== Vitis vinifera Mitochondrial phosphate carrier protein 3, mitochondrial (VIT_14s0068g01260) ==

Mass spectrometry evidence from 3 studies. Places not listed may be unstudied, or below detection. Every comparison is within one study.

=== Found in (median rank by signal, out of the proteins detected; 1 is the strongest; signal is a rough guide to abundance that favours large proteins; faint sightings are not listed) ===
- berry mesocarp: no. 370 of 1400 (1 study)
- berry skin: no. 370 of 1000 (1 study)
- berry skin (Vitis vinifera with Vitis labrusca): no. 330 of 820 (1 study)
- berry skin (Vitis vinifera with Vitis berlandieri with Vitis riparia): no. 410 of 1000 (1 study)
- young leaf (Vitis vinifera with Grapevine red blotch virus): no. 1100 of 2400 (1 study)
- young leaf: no. 1100 of 2400 (1 study)
- leaf: no. 1300 of 2900 (1 study)
- leaf (Vitis vinifera with Grapevine red blotch virus): no. 1600 of 3000 (1 study)
- leaf petiole (Vitis vinifera with Grapevine red blotch virus): no. 2100 of 4000 (1 study)
- leaf petiole: no. 2200 of 3900 (1 study)

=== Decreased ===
- berry mesocarp of Niagara Rosada grapevine | post-veraison vs pre-veraison | 1.6× (n=3)
- berry mesocarp of Niagara Rosada grapevine | post-veraison vs veraison | 2× (n=3)